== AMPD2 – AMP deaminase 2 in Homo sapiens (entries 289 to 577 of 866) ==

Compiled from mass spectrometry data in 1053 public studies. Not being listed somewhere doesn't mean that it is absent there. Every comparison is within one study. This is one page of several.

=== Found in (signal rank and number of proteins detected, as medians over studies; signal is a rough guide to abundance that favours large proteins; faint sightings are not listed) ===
• HPNE cells — no. 1700 of 4900 (1 study)
• tonsil — no. 1700 of 5000 (1 study)
• 293T cells — no. 2100 of 7600 (1 study)
• exocrine pancreas — no. 1800 of 5800 (2 studies, 1700 to 1900)
• liver — no. 1600 of 4700 (19 studies, middle half 1500 to 1900)
• breast tumor — no. 1600 of 4500 (4 studies, 1100 to 2000)
• OCI-AML5 cells — no. 1800 of 5900 (1 study)
• nasal mucosa — no. 1500 of 4000 (1 study)
• HUVEC — no. 1900 of 6500 (5 studies, 1700 to 3700)
• vertebra — no. 1800 of 5700 (1 study)
• LNCaP cells — no. 1900 of 6300 (5 studies, 1000 to 2500)
• glioma stem cells — no. 2000 of 7000 (3 studies, 1700 to 2300)
• aortic valve — no. 1500 of 3800 (1 study)
• T cells — no. 1600 of 4200 (6 studies, 400 to 2100)
• UPMM2 cells — no. 1300 of 3000 (1 study)
• MO3.13 cells — no. 1200 of 2600 (2 studies)
• EA.hy926 cells — no. 2100 of 7900 (2 studies, 1600 to 2600)
• iPSC-derived endothelial cells — no. 2000 of 6700 (1 study)
• neural progenitor cells — no. 2100 of 7300 (3 studies, 1900 to 3000)
• NCI-H1568 cells — no. 2000 of 7200 (1 study)
• KMS-34 cells — no. 1700 of 4700 (1 study)
• NLF cells — no. 1500 of 3600 (1 study)
• monocyte-derived macrophages — no. 1700 of 4600 (8 studies, middle half 1400 to 2000)
• MCF10A cells — no. 2100 of 7300 (4 studies, 1900 to 2500)
• skin fibroblasts — no. 1600 of 4400 (7 studies, 870 to 2500)
• occipital cortex — no. 1500 of 3800 (1 study)
• cerebral organoids — no. 1900 of 6100 (7 studies, 360 to 2200)
• MIA PaCa-2 cells — no. 1900 of 6100 (8 studies, middle half 1600 to 2100)
• lung adenocarcinoma cells — no. 2100 of 7100 (2 studies, 1600 to 2600)
• HFF-1 cells (Homo sapiens with Human betaherpesvirus 5) — no. 1800 of 5100 (1 study)
• LX-2 cells — no. 2200 of 7300 (2 studies, 2000 to 2300)
• SNU-C5 cells (Homo sapiens with Escherichia coli) — no. 2400 of 9100 (1 study)
• NCI-H2030 cells — no. 1900 of 5600 (2 studies, 1300 to 2500)
• BJ fibroblasts — no. 1300 of 2500 (1 study)
• HepG2 cells — no. 2000 of 6200 (19 studies, middle half 1700 to 2600)
• PL-21 cells — no. 1900 of 5700 (1 study)
• coronary artery smooth muscle cells — no. 1500 of 3600 (2 studies, 1400 to 1600)
• intestinal organoid monolayers (Homo sapiens with microbial community) — no. 2000 of 6300 (1 study)
• SQ20B cells — no. 1400 of 3200 (1 study)
• stem cell-derived islets — no. 1700 of 4700 (1 study)
• lung — no. 2200 of 7300 (4 studies, 1400 to 3200)
• bladder cancer cell lines — no. 1800 of 4900 (1 study)
• kidney tubulointerstitium — no. 2100 of 6800 (1 study)
• meninges — no. 1300 of 2800 (2 studies, 1300 to 1400)
• SNU-C5 cells — no. 2300 of 8000 (1 study)
• colorectal cancer organoids — no. 2000 of 6200 (3 studies, 1700 to 2800)
• esophagus — no. 2000 of 5900 (2 studies, 1600 to 2300)
• stem cell-derived cardiomyocyte aggregates — no. 1600 of 4000 (1 study)
• A375 cells — no. 2000 of 6200 (10 studies, middle half 1600 to 2200)
• Merkel cell carcinoma xenograft tumor (Homo sapiens with Mus musculus) — no. 2700 of 11000 (1 study)
• PLB-985 cells — no. 2000 of 5900 (1 study)
• SD-1 cells — no. 2000 of 5700 (1 study)
• THP-1 macrophages — no. 1800 of 4900 (7 studies, 1500 to 3000)
• AC16 cells — no. 2100 of 6500 (2 studies, 1900 to 2300)
• MV4-11 cells — no. 2200 of 7000 (4 studies, 2100 to 2400)
• U937 cells — no. 2000 of 5800 (5 studies, 1300 to 2800)
• iPSC-derived podocytes — no. 1500 of 3400 (1 study)
• HEK293T cells — no. 2000 of 5500 (41 studies, middle half 1600 to 2600)
• KM12C cells — no. 2200 of 6800 (1 study)
• MEL202 R625G-DEG cells — no. 2300 of 7900 (1 study)
• thoracic aorta — no. 2200 of 6800 (1 study)
• metastatic pancreatic ductal adenocarcinoma tumor — no. 2200 of 7000 (1 study)
• ovarian carcinoma — no. 1800 of 4400 (1 study)
• metastatic tumor — no. 1200 of 2100 (1 study)
• HT-29 cells — no. 2400 of 8300 (4 studies, 2300 to 3100)
• iPSC-derived myoblasts — no. 2000 of 5700 (1 study)
• testis — no. 2000 of 5700 (1 study)
• SW620 cells — no. 2200 of 6700 (4 studies, 1400 to 2400)
• pancreatic duct-like organoids — no. 1900 of 5200 (2 studies, 1500 to 2400)
• SK-HEP-1 cells — no. 1600 of 3600 (1 study)
• MCF-7 cells — no. 2100 of 5900 (23 studies, middle half 1600 to 2400)
• bone marrow plasma cells — no. 1900 of 4900 (2 studies, 1300 to 2400)
• sputum — no. 1400 of 2600 (1 study)
• transplanted colon organoids — no. 1800 of 4700 (1 study)
• skin tumor — no. 2200 of 6500 (1 study)
• RERF-LC-KJ cells — no. 1500 of 3300 (1 study)
• proximal tubular epithelial cells — no. 2100 of 6400 (1 study)
• glioblastoma tumor — no. 1500 of 3100 (1 study)
• H4 cells — no. 1900 of 5100 (1 study)
• blood — no. 1600 of 3400 (1 study)
• Hep3B2.1-7 cells — no. 2200 of 6600 (1 study)
• A431 cells — no. 1800 of 4400 (3 studies, 950 to 2000)
• trophectoderm stem cells — no. 1500 of 3000 (1 study)
• SW480 and SW620 cells — no. 1600 of 3700 (1 study)
• double-positive cells — no. 2100 of 5800 (1 study)
• HMy2.C1R cells — no. 2400 of 7700 (1 study)
• hepatocytes — no. 1700 of 3800 (6 studies, 1600 to 2700)
• liver metastasis — no. 2300 of 7000 (1 study)
• Caki-1 cells — no. 1400 of 2800 (2 studies, 900 to 2000)
• breast — no. 2200 of 6600 (2 studies, 1400 to 3100)
• pheochromocytoma cells — no. 1700 of 3600 (1 study)
• EOL-1 cells — no. 2100 of 5900 (1 study)
• vertebra bone marrow — no. 2000 of 5400 (1 study)
• kidney tubules — no. 2000 of 5000 (1 study)
• CD34+ bone marrow cells — no. 1800 of 4100 (1 study)
• AC16 cells (Homo sapiens with Severe acute respiratory syndrome coronavirus 2) — no. 1800 of 4400 (1 study)
• HCT116 cells — no. 2200 of 6000 (24 studies, middle half 1900 to 2500)
• iPSC-derived macrophages — no. 2000 of 5300 (3 studies, 1400 to 3400)
• Hs 766T cells — no. 1400 of 2400 (2 studies, 1100 to 1700)
• MOLT-4 cells — no. 2100 of 5600 (2 studies, 2000 to 2200)
• mammary epithelial and breast cancer cell lines — no. 1800 of 4300 (1 study)
• THP-1 cells — no. 2200 of 6000 (11 studies, middle half 2000 to 2500)
• JeKo-1 cells — no. 2100 of 5500 (1 study)
• 143B cells — no. 1900 of 4500 (1 study)
• HaCaT cells — no. 2600 of 8400 (3 studies, 1600 to 2900)
• neuroepithelial stem cells — no. 1600 of 3200 (1 study)
• colon goblet cells — no. 2300 of 6800 (1 study)
• Huh1 cells — no. 2200 of 5900 (2 studies, 1700 to 2700)
• dental pulp stem cells — no. 1900 of 4400 (1 study)
• foreskin fibroblasts — no. 1600 of 3000 (3 studies, 910 to 1800)
• skeletal muscle myotubes — no. 1700 of 3400 (2 studies, 1400 to 1900)
• gingival crevicular fluid (Homo sapiens with microbial community) — no. 1400 of 2500 (1 study)
• Ramos cells — no. 2100 of 5500 (4 studies, 1000 to 2300)
• enteroids — no. 2300 of 6300 (1 study)
• meibomian gland carcinoma cells — no. 1800 of 3800 (1 study)
• hESC-derived organoids — no. 2400 of 7200 (1 study)
• pancreatic stellate cells — no. 1900 of 4200 (1 study)
• neurons — no. 2200 of 5800 (1 study)
• OPM-2 cells — no. 2600 of 8100 (1 study)
• gastric cancer cell lines — no. 2500 of 7500 (1 study)
• iPSC-derived midbrain progenitor cells — no. 2400 of 6700 (1 study)
• intestine — no. 1500 of 2600 (1 study)
• Caco-2 cells — no. 2300 of 6000 (4 studies, 1100 to 4400)
• parietal cortex — no. 1800 of 3700 (1 study)
• DKFZ-BT66 cells — no. 2200 of 5700 (1 study)
• GP2d cells — no. 2300 of 6200 (1 study)
• Huh7 cells (Homo sapiens with Severe acute respiratory syndrome coronavirus 2) — no. 2200 of 5900 (2 studies, 2000 to 2500)
• jejunal enteroids — no. 2400 of 6700 (1 study)
• CD4+ T cells — no. 2600 of 7700 (3 studies, 1400 to 4300)
• UPMD2 cells — no. 1600 of 3200 (1 study)
• low-density neutrophils — no. 1700 of 3200 (1 study)
• tumor pericytes — no. 2200 of 5600 (1 study)
• H4 neuroglioma cells — no. 1700 of 3500 (1 study)
• cerebellum — no. 1800 of 3700 (5 studies, 970 to 2300)
• teratoma — no. 1700 of 3400 (1 study)
• LS1034 cells — no. 2600 of 7900 (1 study)
• pancreatic stroma — no. 1300 of 2000 (1 study)
• endometrium — no. 1900 of 4000 (1 study)
• patient-derived glioblastoma cells — no. 1900 of 4100 (1 study)
• liver sinusoidal endothelial cells — no. 2500 of 6800 (1 study)
• A375R cells — no. 2300 of 5600 (1 study)
• CD3+ T cells — no. 1700 of 3100 (1 study)
• granulosa cells — no. 2000 of 4600 (3 studies, 1400 to 2300)
• brainstem organoids — no. 1700 of 3000 (1 study)
• LM2 cells — no. 2600 of 7400 (1 study)
• skin — no. 2200 of 5200 (3 studies, 1500 to 3600)
• CD8+ T cells — no. 1600 of 2800 (2 studies, 1500 to 1700)
• DLD-1 cells — no. 2500 of 6600 (5 studies, 1800 to 3300)
• astrocytes (Homo sapiens with Severe acute respiratory syndrome coronavirus 2) — no. 2300 of 5600 (1 study)
• WPMY-1 cells — no. 1700 of 3100 (1 study)
• MDA-MB-231-LM2 cells — no. 2300 of 5600 (1 study)
• colon organoids — no. 2300 of 5400 (2 studies, 2200 to 2300)
• colon — no. 2100 of 4600 (4 studies, 1700 to 2600)
• HBEC3-KT cells — no. 2100 of 4600 (1 study)
• carotid artery — no. 1400 of 2200 (1 study)
• prostate cancer organoids — no. 2600 of 7100 (1 study)
• keratinocytes — no. 1900 of 3800 (3 studies, 1300 to 3100)
• limbal epithelial stem cells — no. 2000 of 4100 (1 study)
• dorsolateral prefrontal cortex — no. 1700 of 2800 (1 study)
• OCI-Ly1 cells — no. 2800 of 7900 (1 study)
• carotid atherosclerotic plaque — no. 2100 of 4400 (1 study)
• AsPC-1 cells — no. 2300 of 5300 (2 studies, 1900 to 2600)
• HPAF-II cells — no. 1800 of 3400 (2 studies, 1200 to 2500)
• KGN cells — no. 2100 of 4600 (2 studies, 1700 to 2500)
• induced pluripotent stem cells — no. 2700 of 7800 (13 studies, middle half 2100 to 3100)
• RS4;11 cells — no. 2400 of 5800 (1 study)
• trigeminal ganglion — no. 1500 of 2300 (1 study)
• coronary artery endothelial cells — no. 2200 of 4800 (2 studies, 1700 to 2600)
• SEM cells — no. 2800 of 8100 (1 study)
• olfactory neuroepithelial cells — no. 1700 of 2900 (1 study)
• kidney organoids — no. 2000 of 3800 (2 studies, 1900 to 2100)
• kidney — no. 2100 of 4500 (3 studies, 2000 to 3100)
• ECRF24 cells — no. 1800 of 3300 (1 study)
• pluripotent stem cell-derived neurons — no. 2000 of 4100 (1 study)
• prostate — no. 2200 of 4700 (2 studies, 1600 to 2800)
• BxPC-3 cells — no. 1800 of 3400 (2 studies)
• cardiac fibroblasts — no. 1800 of 3200 (2 studies, 1600 to 2000)
• temporal artery — no. 2100 of 4200 (1 study)
• umbilical cord blood — no. 1500 of 2200 (1 study)
• T47D cells — no. 2400 of 5600 (5 studies, 1400 to 3700)
• MUTZ-3 cells — no. 2100 of 4200 (1 study)
• RT-112 cells — no. 1600 of 2600 (2 studies)
• soleus muscle — no. 2400 of 5800 (1 study)
• AGS cells — no. 2600 of 6500 (2 studies, 2500 to 2700)
• A549 cells — no. 2700 of 6900 (21 studies, middle half 2400 to 2900)
• colorectal tumor — no. 2500 of 6100 (3 studies, 1700 to 2700)
• VCaP cells — no. 2600 of 6300 (2 studies, 2400 to 2700)
• Expi293F cells — no. 1900 of 3400 (1 study)
• medulla oblongata — no. 1800 of 2900 (1 study)
• astrocytes (Homo sapiens with Human immunodeficiency virus 1 with Severe acute respiratory syndrome coronavirus 2) — no. 2400 of 5600 (1 study)
• MM.1S cells — no. 2600 of 6400 (6 studies, 980 to 3300)
• DU145 cells — no. 2600 of 6200 (2 studies, 2300 to 2900)
• podocytes — no. 1700 of 2700 (2 studies, 1400 to 2000)
• CCRF-CEM cells — no. 2000 of 3600 (1 study)
• A549 cells (Homo sapiens with Severe acute respiratory syndrome coronavirus 2) — no. 2600 of 6000 (2 studies, 2400 to 2700)
• PC-3 cells — no. 2600 of 6400 (9 studies, middle half 2100 to 2700)
• exocrine pancreas parenchyma — no. 1700 of 2500 (1 study)
• A549-hACE2 cells (Homo sapiens with Severe acute respiratory syndrome coronavirus 2) — no. 2700 of 6700 (1 study)
• NCI-H1650 cells — no. 1900 of 3300 (1 study)
• adipose tissue mast cells — no. 1800 of 3000 (1 study)
• AML cells — no. 2600 of 6000 (3 studies, 1800 to 2600)
• Ishikawa cells — no. 2800 of 6800 (1 study)
• SCaBER cells — no. 2500 of 5400 (1 study)
• A549-hACE2 cells — no. 2800 of 6700 (1 study)
• lung tumor — no. 2500 of 5700 (4 studies, 1700 to 3500)
• activated CD4+ T cells — no. 2000 of 3400 (1 study)
• WI-38 cells — no. 1700 of 2500 (1 study)
• skin mast cells — no. 1800 of 2900 (1 study)
• induced regulatory T cells — no. 2000 of 3500 (1 study)
• high-grade glioma — no. 2000 of 3500 (2 studies, 1400 to 2600)
• AML blasts — no. 2600 of 5800 (2 studies, 2500 to 2700)
• peripheral blood leukemia cells — no. 2600 of 5600 (3 studies, 2100 to 2600)
• cytotrophoblast progenitor cells — no. 1800 of 2900 (1 study)
• diffuse intrinsic pontine glioma cells — no. 1700 of 2600 (1 study)
• colon cancer cells — no. 2700 of 6100 (1 study)
• ALL-SIL cells — no. 2000 of 3300 (1 study)
• temporal lobe — no. 2100 of 3800 (1 study)
• HepAD38 cells — no. 2300 of 4400 (1 study)
• HCT-15 cells — no. 2600 of 5900 (2 studies, 2000 to 3300)
• LOUCY cells — no. 2100 of 3600 (1 study)
• patient-derived tumoroids — no. 2800 of 6600 (1 study)
• A549 cells (Homo sapiens with Influenza A virus) — no. 2900 of 7100 (4 studies, 2700 to 3400)
• OVCAR-3 cells — no. 3200 of 8700 (2 studies, 2400 to 4100)
• PC-3 and PC-3M cells — no. 1800 of 2600 (1 study)
• CD8+ CAR-T cells — no. 2800 of 6400 (1 study)
• pancreatic cancer cells — no. 2900 of 7000 (2 studies, 2200 to 3600)
• embryonic stem cells — no. 2900 of 7200 (5 studies, 1200 to 4600)
• SW480 cells — no. 2900 of 6900 (7 studies, 1600 to 4400)
• melanoma tumor — no. 1800 of 2700 (1 study)
• skin-derived mast cells — no. 2200 of 4100 (1 study)
• tumor-associated macrophages — no. 2400 of 4700 (2 studies, 1200 to 3600)
• cultured breast cell line — no. 2900 of 6900 (1 study)
• OCI-AML3 cells — no. 2300 of 4300 (3 studies, 1800 to 2700)
• ACHN cells — no. 2000 of 3400 (1 study)
• jejunal mucosa — no. 2800 of 6400 (1 study)
• CD4+ CAR-T cells — no. 2500 of 5100 (1 study)
• HMC3 cells — no. 3200 of 8100 (2 studies, 1600 to 4700)
• Mono-Mac-6 cells — no. 2700 of 6000 (1 study)
• A549 cells (Homo sapiens with Influenza B virus) — no. 2600 of 5300 (1 study)
• A1847 cells — no. 2300 of 4400 (1 study)
• SIG-M5 cells — no. 2700 of 5800 (1 study)
• MelJuSo cells — no. 2900 of 6700 (1 study)
• intestinal epithelial cell monolayers — no. 2600 of 5500 (1 study)
• MOLM-13 cells — no. 2700 of 5800 (3 studies, 1200 to 2800)
• thymus — no. 2000 of 3100 (1 study)
• QH cells — no. 2100 of 3500 (1 study)
• AMO-1 cells — no. 2300 of 3900 (2 studies, 1600 to 2900)
• monocytes (Homo sapiens with Zika virus) — no. 1900 of 2800 (1 study)
• OE33 cells — no. 2700 of 5500 (1 study)
• Tig120 fibroblasts — no. 2100 of 3500 (1 study)
• colorectal adenoma — no. 2600 of 5200 (2 studies, 2000 to 3200)
• ileum — no. 2200 of 3500 (1 study)
• P12-ICHIKAWA cells — no. 2100 of 3300 (1 study)
• fibroblasts (Homo sapiens with Human betaherpesvirus 5) — no. 3000 of 6900 (1 study)
• conventional CD4+ T cells — no. 2000 of 3000 (1 study)
• Panc-1 cells — no. 3000 of 6600 (5 studies, 2000 to 4200)
• luminal progenitor cells — no. 2800 of 5800 (1 study)
• T-REx-293 cells — no. 3100 of 7100 (2 studies, 3000 to 3200)
• organotypic epidermis — no. 3000 of 6700 (1 study)
• low-grade serous ovarian cancer cells — no. 2100 of 3400 (1 study)
• OE19 cells — no. 2100 of 3200 (1 study)
• colon mucosa — no. 2600 of 4900 (1 study)
• Caki-2 cells — no. 2100 of 3300 (1 study)
• stem cell-derived cerebral organoids — no. 2800 of 5600 (1 study)
• SK-N-SH cells (Homo sapiens with West Nile virus) — no. 2100 of 3200 (1 study)
• TIG-3 cells — no. 3100 of 6700 (1 study)
• 451Lu cells — no. 2400 of 4000 (1 study)
• SeAx cells — no. 2200 of 3500 (1 study)
• jejunal enterocytes — no. 3000 of 6200 (1 study)
• 2102Ep cells — no. 2100 of 3200 (1 study)
• microglia — no. 3200 of 7200 (1 study)
• cervical squamous cell carcinoma cells — no. 3000 of 6300 (1 study)
• oral squamous cell carcinoma — no. 2600 of 4600 (1 study)
• urothelial tumoroids — no. 2300 of 3800 (1 study)
• iPSC-derived cardiomyocyte differentiation culture — no. 2500 of 4400 (1 study)
• SK-N-SH cells (Homo sapiens with Japanese encephalitis virus) — no. 2200 of 3200 (1 study)
• Burkitt lymphoma tumor — no. 2700 of 4900 (1 study)
• Flp-In T-REx 293 cells — no. 3500 of 8300 (1 study)
• regulatory T cells — no. 2100 of 3100 (1 study)
• A549-ACE2 cells (Homo sapiens with Severe acute respiratory syndrome coronavirus 2) — no. 2700 of 5200 (3 studies, 1400 to 2900)
• A549-ACE2 cells — no. 2800 of 5100 (3 studies, 1600 to 2800)
• olfactory mucosa — no. 2200 of 3300 (1 study)
• glioblastoma stem cells — no. 2300 of 3400 (1 study)
• ML-2 cells — no. 3000 of 5800 (1 study)
• dermal lymphatic endothelial cells — no. 2700 of 4600 (1 study)
• anterior lens capsule — no. 2900 of 5500 (1 study)
• peripheral blood AML blasts — no. 2900 of 5500 (1 study)
• MM6 cells — no. 3000 of 5900 (1 study)
• RC-K8 cells — no. 3500 of 7800 (1 study)